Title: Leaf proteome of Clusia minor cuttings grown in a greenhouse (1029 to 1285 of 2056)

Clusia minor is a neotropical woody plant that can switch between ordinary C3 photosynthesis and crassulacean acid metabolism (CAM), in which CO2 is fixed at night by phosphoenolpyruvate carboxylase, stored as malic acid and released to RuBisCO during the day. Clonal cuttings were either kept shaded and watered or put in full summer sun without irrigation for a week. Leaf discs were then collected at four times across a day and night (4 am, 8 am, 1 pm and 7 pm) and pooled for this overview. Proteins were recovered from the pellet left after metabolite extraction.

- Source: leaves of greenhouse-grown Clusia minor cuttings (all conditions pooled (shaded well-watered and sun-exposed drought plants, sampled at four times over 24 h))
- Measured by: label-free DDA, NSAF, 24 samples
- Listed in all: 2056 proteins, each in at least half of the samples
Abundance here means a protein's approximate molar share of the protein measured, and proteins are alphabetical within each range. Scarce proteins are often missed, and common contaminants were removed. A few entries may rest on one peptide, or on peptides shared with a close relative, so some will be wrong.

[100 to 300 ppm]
- Cmi0.g1025.t1 – Succinate--CoA ligase
- Cmi0.g10435.t1 – Ubiquitin-conjugating enzyme E2 2
- Cmi0.g11133.t1 – 5-methyltetrahydropteroyltriglutamate--homocysteine methyltransferase
- Cmi0.g11255.t1 – hypothetical protein
- Cmi0.g11486.t1 – Cytochrome c oxidase subunit 6b-1
- Cmi0.g11929.t1 – hypothetical protein
- Cmi0.g12921.t1 – Protein PROTON GRADIENT REGULATION 5, chloroplastic
- Cmi0.g13162.t1 – 26S proteasome non-ATPase regulatory subunit 2 homolog A
- Cmi0.g13736.t1 – Dihydrodipicolinate reductase-like protein CRR1, chloroplastic
- Cmi0.g13939.t1 – Protein TIC110, chloroplastic
- Cmi0.g14841.t1 – Probable plastid-lipid-associated protein 10, chloroplastic
- Cmi0.g14843.t1 – Translocase of chloroplast 33, chloroplastic
- Cmi0.g14940.t1 – Short-chain dehydrogenase TIC 32, chloroplastic
- Cmi0.g14958.t1 – Alanine--glyoxylate aminotransferase 2 homolog 1, mitochondrial
- Cmi0.g1515.t1 – ATP synthase protein MI25
- Cmi0.g15328.t1 – Protein TOC75-3, chloroplastic
- Cmi0.g15502.t1 – hypothetical protein
- Cmi0.g16106.t1 – Amidase 1
- Cmi0.g16109.t1 – Amidase 1
- Cmi0.g1618.t1 – Alpha-galactosidase 3
- Cmi0.g16660.t1 – Probable beta-D-xylosidase 5
- Cmi0.g17475.t1 – T-complex protein 1 subunit delta
- Cmi0.g17513.t1 – Pyridoxine/pyridoxamine 5'-phosphate oxidase 1, chloroplastic
- Cmi0.g17539.t1 – Acetylornithine deacetylase
- Cmi0.g17992.t1 – hypothetical protein
- Cmi0.g180.t1 – hypothetical protein
- Cmi0.g18824.t1 – Probable inactive receptor kinase At2g26730
- Cmi0.g19303.t1 – Guanosine nucleotide diphosphate dissociation inhibitor 2
- Cmi0.g19488.t2 – 2-C-methyl-D-erythritol 4-phosphate cytidylyltransferase, chloroplastic
- Cmi0.g19489.t1 – Pyruvate kinase, cytosolic isozyme
- Cmi0.g19669.t1 – Glutamine synthetase nodule isozyme
- Cmi0.g20310.t1 – Aspartyl protease AED3
- Cmi0.g2044.t1 – Serine/threonine-protein phosphatase 2A 65 kDa regulatory subunit A beta isoform
- Cmi0.g20653.t1 – Guanosine nucleotide diphosphate dissociation inhibitor 1
- Cmi0.g2069.t1 – 60S ribosomal protein L18a
- Cmi0.g21083.t1 – 50S ribosomal protein L12, chloroplastic
- Cmi0.g2152.t1 – Glutaredoxin-C5, chloroplastic
- Cmi0.g21661.t1 – Hypersensitive-induced response protein 3
- Cmi0.g21922.t1 – hypothetical protein
- Cmi0.g22014.t1 – Uridine 5'-monophosphate synthase
- Cmi0.g22592.t1 – Aspartyl protease AED3
- Cmi0.g22745.t1 – hypothetical protein
- Cmi0.g22782.t1 – Outer envelope pore protein 21B, chloroplastic
- Cmi0.g23013.t1 – 60S ribosomal protein L27a-3
- Cmi0.g23507.t1 – Cell division protein FtsZ homolog 1, chloroplastic
- Cmi0.g23678.t1 – ABC transporter I family member 6, chloroplastic
- Cmi0.g24283.t2 – Acylamino-acid-releasing enzyme
- Cmi0.g24387.t1 – Adenine phosphoribosyltransferase 1, chloroplastic
- Cmi0.g2453.t1 – Clavaminate synthase-like protein At3g21360
- Cmi0.g24763.t1 – UPF0678 fatty acid-binding protein-like protein At1g79260
- Cmi0.g2523.t1 – Pyruvate kinase, cytosolic isozyme
- Cmi0.g25293.t1 – Bifunctional aspartate aminotransferase and glutamate/aspartate-prephenate aminotransferase
- Cmi0.g25454.t1 – DNA damage-repair/toleration protein DRT102
- Cmi0.g25468.t1 – Acyl carrier protein 1, chloroplastic
- Cmi0.g25925.t1 – Importin subunit alpha-1
- Cmi0.g26130.t1 – Aquaporin TIP1-1
- Cmi0.g26328.t1
- Cmi0.g26473.t1 – Dihydrolipoyllysine-residue acetyltransferase component 3 of pyruvate dehydrogenase complex, mitochondrial
- Cmi0.g26651.t1 – Uncharacterized protein At5g01610
- Cmi0.g26654.t1 – Sm-like protein LSM3B
- Cmi0.g27.t1 – 50S ribosomal protein L14, chloroplastic
- Cmi0.g2708.t1 – Heterogeneous nuclear ribonucleoprotein 1
- Cmi0.g2765.t1 – Cell division protein FtsZ homolog 1, chloroplastic
- Cmi0.g2774.t2 – GrpE protein homolog 2, mitochondrial
- Cmi0.g28101.t1 – ATP-dependent Clp protease proteolytic subunit-related protein 3, chloroplastic
- Cmi0.g28518.t1 – 3-oxoacyl-[acyl-carrier-protein] reductase 1, chloroplastic
- Cmi0.g29418.t1 – Uncharacterized protein At5g48480
- Cmi0.g29563.t1 – Alpha-soluble NSF attachment protein 2
- Cmi0.g29743.t1 – 26S proteasome regulatory subunit 4 homolog A
- Cmi0.g29860.t1 – Heterodimeric geranylgeranyl pyrophosphate synthase small subunit, chloroplastic
- Cmi0.g30998.t1 – DEAD-box ATP-dependent RNA helicase 3, chloroplastic
- Cmi0.g31637.t1 – Glutamyl-tRNA(Gln) amidotransferase subunit B, chloroplastic/mitochondrial
- Cmi0.g31774.t1 – 50S ribosomal protein L11, chloroplastic
- Cmi0.g31850.t1 – Mitochondrial carnitine/acylcarnitine carrier-like protein
- Cmi0.g33181.t1 – Protein SIEVE ELEMENT OCCLUSION B
- Cmi0.g33499.t1 – 50S ribosomal protein L3, chloroplastic
- Cmi0.g33544.t1 – 5-methyltetrahydropteroyltriglutamate--homocysteine methyltransferase
- Cmi0.g33959.t1 – hypothetical protein
- Cmi0.g34293.t1 – 6-phosphogluconate dehydrogenase, decarboxylating 3, chloroplastic
- Cmi0.g34558.t1 – Tetratricopeptide repeat domain-containing protein PYG7, chloroplastic
- Cmi0.g35559.t1 – Cysteine desulfurase, mitochondrial
- Cmi0.g35652.t1 – Probable 6-phosphogluconolactonase 4, chloroplastic
- Cmi0.g35730.t1 – Probable aspartyl aminopeptidase
- Cmi0.g35865.t1 – Flowering locus K homology domain
- Cmi0.g36035.t1 – ATP-dependent Clp protease proteolytic subunit 6, chloroplastic
- Cmi0.g36122.t1 – NADP-dependent D-sorbitol-6-phosphate dehydrogenase
- Cmi0.g36180.t1 – Aquaporin PIP2-7
- Cmi0.g36303.t1 – Universal stress protein PHOS32
- Cmi0.g364.t1 – 60S ribosomal protein L27a-3
- Cmi0.g36431.t1 – GDSL esterase/lipase At5g45920
- Cmi0.g36731.t1 – Acylamino-acid-releasing enzyme
- Cmi0.g37282.t1 – Thylakoid lumenal protein TL20.3, chloroplastic
- Cmi0.g38259.t1 – Cytochrome b-c1 complex subunit Rieske-1, mitochondrial
- Cmi0.g38928.t1 – Protein C2-DOMAIN ABA-RELATED 7
- Cmi0.g39009.t1 – hypothetical protein
- Cmi0.g39010.t1 – hypothetical protein
- Cmi0.g39419.t1 – Porphobilinogen deaminase, chloroplastic
- Cmi0.g40137.t1 – Protein SIEVE ELEMENT OCCLUSION B
- Cmi0.g40251.t1 – Cold shock domain-containing protein 4
- Cmi0.g40551.t1 – Photosynthetic NDH subunit of lumenal location 1, chloroplastic
- Cmi0.g40682.t1 – hypothetical protein
- Cmi0.g40904.t1 – Laccase-14
- Cmi0.g41816.t1 – Calcineurin B-like protein 3
- Cmi0.g43839.t1 – S-adenosylmethionine carrier 1, chloroplastic/mitochondrial
- Cmi0.g44020.t1 – Dirigent protein 19
- Cmi0.g44593.t1 – Proteasome subunit alpha type-4
- Cmi0.g45023.t1 – Outer envelope pore protein 24B, chloroplastic
- Cmi0.g45293.t1 – Protein LPA3
- Cmi0.g45353.t1 – 3-isopropylmalate dehydrogenase, chloroplastic
- Cmi0.g45650.t1 – Protein TIC110, chloroplastic
- Cmi0.g4589.t1 – Inositol monophosphatase 3
- Cmi0.g46096.t1 – Monothiol glutaredoxin-S15, mitochondrial
- Cmi0.g46228.t1 – T-complex protein 1 subunit epsilon
- Cmi0.g46302.t1 – hypothetical protein
- Cmi0.g46472.t1 – Universal stress protein A-like protein
- Cmi0.g47342.t1 – Bifunctional bis(5'-adenosyl)-triphosphatase/adenylylsulfatase FHIT
- Cmi0.g47504.t1 – hypothetical protein
- Cmi0.g48014.t1 – Proteasome subunit beta type-3-A
- Cmi0.g48390.t1 – 26S proteasome regulatory subunit 6B homolog
- Cmi0.g48402.t1 – RNA-binding protein Y14
- Cmi0.g48969.t1 – hypothetical protein
- Cmi0.g49720.t1 – Metacaspase-5
- Cmi0.g50143.t1 – Probable nucleoredoxin 1
- Cmi0.g50159.t1 – Ketol-acid reductoisomerase, chloroplastic
- Cmi0.g51146.t1 – Ferredoxin-thioredoxin reductase, variable chain
- Cmi0.g51237.t1 – THO complex subunit 4A
- Cmi0.g51993.t1 – Ras-related protein RABA1d
- Cmi0.g52465.t1 – Peroxidase N
- Cmi0.g52964.t1 – 26S proteasome non-ATPase regulatory subunit 13 homolog B
- Cmi0.g52996.t1 – ATP-dependent Clp protease proteolytic subunit 4, chloroplastic
- Cmi0.g53490.t1 – Copper transport protein ATX1
- Cmi0.g53501.t1 – Argininosuccinate synthase, chloroplastic
- Cmi0.g53882.t1 – Probable aquaporin PIP1-2
- Cmi0.g54001.t1 – 60S ribosomal protein L24
- Cmi0.g54263.t1 – ATP-dependent 6-phosphofructokinase 4, chloroplastic
- Cmi0.g5577.t1 – Glycine--tRNA ligase, mitochondrial 1
- Cmi0.g56315.t1 – hypothetical protein
- Cmi0.g56464.t1 – Translationally-controlled tumor protein homolog
- Cmi0.g56536.t1 – Stem-specific protein TSJT1
- Cmi0.g56568.t1 – hypothetical protein
- Cmi0.g56656.t1 – Heat shock 70 kDa protein 15
- Cmi0.g56668.t1 – Pyridoxal 5'-phosphate synthase-like subunit PDX1.2
- Cmi0.g56684.t1 – Glyoxylate/hydroxypyruvate/pyruvate reductase 2KGR
- Cmi0.g57457.t1 – 3-isopropylmalate dehydrogenase, chloroplastic
- Cmi0.g57714.t1 – Metacaspase-5
- Cmi0.g57878.t1 – Photosystem I P700 chlorophyll a apoprotein A1
- Cmi0.g58458.t1 – 40S ribosomal protein S6
- Cmi0.g58490.t1 – Alcohol dehydrogenase class-3
- Cmi0.g58671.t1 – Probable glutathione peroxidase 4
- Cmi0.g59700.t1 – Pyrophosphate--fructose 6-phosphate 1-phosphotransferase subunit beta
- Cmi0.g60198.t1 – hypothetical protein
- Cmi0.g60228.t1 – Proteasome subunit alpha type-1-B
- Cmi0.g60330.t1 – Dirigent protein 3
- Cmi0.g60359.t1 – 3-hydroxyisobutyryl-CoA hydrolase-like protein 3, mitochondrial
- Cmi0.g60641.t1 – hypothetical protein
- Cmi0.g60668.t1 – Single-stranded DNA-binding protein WHY1, chloroplastic
- Cmi0.g60703.t1 – Naringenin,2-oxoglutarate 3-dioxygenase
- Cmi0.g60892.t1 – Uncharacterized mitochondrial protein ymf17
- Cmi0.g61020.t1 – Dihydrolipoyllysine-residue succinyltransferase component of 2-oxoglutarate dehydrogenase complex 2, mitochondrial
- Cmi0.g62073.t1 – ATP-dependent Clp protease proteolytic subunit-related protein 2, chloroplastic
- Cmi0.g63071.t1 – Mitochondrial carnitine/acylcarnitine carrier-like protein
- Cmi0.g63121.t1 – hypothetical protein
- Cmi0.g64404.t1 – Biotin carboxylase 1, chloroplastic
- Cmi0.g64636.t1 – Granule-bound starch synthase 1, chloroplastic/amyloplastic
- Cmi0.g64993.t1 – Peroxisomal fatty acid beta-oxidation multifunctional protein AIM1
- Cmi0.g65590.t1 – PITH domain-containing protein At3g04780
- Cmi0.g65710.t1 – hypothetical protein
- Cmi0.g65729.t1 – Ornithine carbamoyltransferase, chloroplastic
- Cmi0.g66168.t1 – Succinate dehydrogenase [ubiquinone] iron-sulfur subunit 2, mitochondrial
- Cmi0.g67316.t1 – 60S ribosomal protein L10a-2
- Cmi0.g67833.t1 – Uroporphyrinogen decarboxylase, chloroplastic
- Cmi0.g68048.t1 – Ribosome-recycling factor, chloroplastic
- Cmi0.g68050.t1 – Fatty-acid-binding protein 1
- Cmi0.g68185.t1 – Polygalacturonase inhibitor
- Cmi0.g69012.t1 – Calcineurin B-like protein 3
- Cmi0.g69590.t1 – ATP-dependent Clp protease proteolytic subunit 3, chloroplastic
- Cmi0.g69778.t1 – GrpE protein homolog 2, mitochondrial
- Cmi0.g7051.t1
- Cmi0.g70732.t1 – Hypersensitive-induced response protein 1
- Cmi0.g72140.t1 – Uncharacterized protein At4g06744
- Cmi0.g73027.t1 – Aquaporin TIP1-3
- Cmi0.g73116.t1 – 30S ribosomal protein S2, chloroplastic
- Cmi0.g73543.t1 – V-type proton ATPase catalytic subunit A
- Cmi0.g7383.t1 – Cell division protein FtsY homolog, chloroplastic
- Cmi0.g73960.t1 – Succinate dehydrogenase subunit 6, mitochondrial
- Cmi0.g74138.t1 – hypothetical protein
- Cmi0.g7419.t1 – NADPH-dependent alkenal/one oxidoreductase, chloroplastic
- Cmi0.g7495.t1 – Alcohol dehydrogenase 1
- Cmi0.g74962.t1 – RGS1-HXK1-interacting protein 1
- Cmi0.g75286.t1 – Strigolactone esterase D14
- Cmi0.g75798.t1 – 60S ribosomal protein L10
- Cmi0.g7622.t1 – Ras-related protein Rab7
- Cmi0.g76319.t1 – Germin-like protein subfamily 2 member 4
- Cmi0.g77513.t1 – Importin subunit alpha-1a
- Cmi0.g77563.t1 – Serine carboxypeptidase-like 6
- Cmi0.g77680.t1 – Short-chain dehydrogenase TIC 32, chloroplastic
- Cmi0.g77991.t1 – Probable glutathione peroxidase 8
- Cmi0.g78102.t1 – Glycerophosphodiester phosphodiesterase GDPD6
- Cmi0.g78374.t1 – CBS domain-containing protein CBSCBSPB4
- Cmi0.g79109.t1 – Tetraspanin-8
- Cmi0.g79569.t1 – Serine carboxypeptidase-like 45
- Cmi0.g79624.t1 – CBS domain-containing protein CBSX1, chloroplastic
- Cmi0.g81444.t1 – Translationally-controlled tumor protein homolog
- Cmi0.g81866.t1 – PsbP domain-containing protein 5, chloroplastic
- Cmi0.g82180.t1 – 40S ribosomal protein S6
- Cmi0.g82342.t1 – 26S proteasome non-ATPase regulatory subunit 11 homolog
- Cmi0.g82439.t1 – Eukaryotic initiation factor 4A-3
- Cmi0.g82682.t1 – 26S proteasome regulatory subunit 4 homolog A
- Cmi0.g83230.t1 – Uncharacterized oxidoreductase At4g09670
- Cmi0.g83458.t1 – 14-3-3-like protein GF14 iota
- Cmi0.g83877.t1 – Uncharacterized aarF domain-containing protein kinase At5g05200, chloroplastic
- Cmi0.g84080.t1 – Glutathione S-transferase F6
- Cmi0.g84367.t1 – Urease accessory protein G
- Cmi0.g8461.t1 – Alternative NAD(P)H-ubiquinone oxidoreductase C1, chloroplastic/mitochondrial
- Cmi0.g85197.t1 – Probable glutathione peroxidase 4
- Cmi0.g85396.t1 – Photosystem II reaction center PSB28 protein, chloroplastic
- Cmi0.g85438.t1 – Non-specific lipid-transfer protein
- Cmi0.g85730.t1 – Putative vesicle-associated membrane protein 726
- Cmi0.g85995.t1 – 26S proteasome non-ATPase regulatory subunit 6 homolog
- Cmi0.g86085.t1 – Phosphoenolpyruvate carboxylase 4
- Cmi0.g86132.t1 – Alpha-xylosidase 1
- Cmi0.g8662.t1 – Bifunctional protein FolD 2
- Cmi0.g86726.t1 – Uncharacterized oxidoreductase At4g09670
- Cmi0.g87306.t1 – Glutathione S-transferase
- Cmi0.g87401.t1 – Protein mago nashi homolog 2
- Cmi0.g87489.t1 – Serine/threonine-protein phosphatase 2A 65 kDa regulatory subunit A beta isoform
- Cmi0.g87688.t1 – Glutathione S-transferase U7
- Cmi0.g88543.t1 – RNA-binding protein CP33, chloroplastic
- Cmi0.g8883.t1 – Translationally-controlled tumor protein homolog
- Cmi0.g88985.t1 – V-type proton ATPase subunit E
- Cmi0.g89265.t1 – Adenylate kinase 5, chloroplastic
- Cmi0.g89458.t1 – V-type proton ATPase catalytic subunit A
- Cmi0.g89595.t1 – Polyphenol oxidase, chloroplastic
- Cmi0.g90029.t1 – Proteasome subunit beta type-2-A
- Cmi0.g90200.t1 – NADPH-dependent alkenal/one oxidoreductase, chloroplastic
- Cmi0.g90295.t1 – Thioredoxin-like protein Clot
- Cmi0.g90763.t1 – Obg-like ATPase 1
- Cmi0.g91532.t1 – Protein TIC 40, chloroplastic
- Cmi0.g92259.t1 – NADH dehydrogenase [ubiquinone] 1 beta subcomplex subunit 9
- Cmi0.g92313.t1 – Phenylcoumaran benzylic ether reductase Pyrc5
- Cmi0.g93024.t1 – RNA-binding KH domain-containing protein PEPPER
- Cmi0.g93208.t1 – Laccase-14
- Cmi0.g93862.t1 – Serine hydroxymethyltransferase 4
- Cmi0.g93867.t1 – Magnesium-protoporphyrin IX monomethyl ester [oxidative] cyclase, chloroplastic
- Cmi0.g9422.t1 – PLAT domain-containing protein 2
- Cmi0.g94729.t1 – 60S ribosomal protein L22-2
- Cmi0.g94837.t1 – Putative vesicle-associated membrane protein 726
- Cmi0.g95455.t1 – Reactive Intermediate Deaminase A, chloroplastic
- Cmi0.g95800.t2 – Protoporphyrinogen oxidase, mitochondrial
- Cmi0.g95855.t1 – Cytochrome b-c1 complex subunit Rieske-1, mitochondrial
- Cmi0.g95944.t1 – Probable mannitol dehydrogenase
- Cmi0.g96533.t1 – Protease Do-like 8, chloroplastic
- Cmi0.g96938.t1 – Flowering locus K homology domain
- Cmi0.g97685.t1 – Heterogeneous nuclear ribonucleoprotein 1
- Cmi0.g98070.t1 – Peroxisomal membrane protein 11C
- Cmi0.g98330.t1 – 50S ribosomal protein L27, chloroplastic
- Cmi0.g98504.t1 – Protein transport protein SEC13 homolog B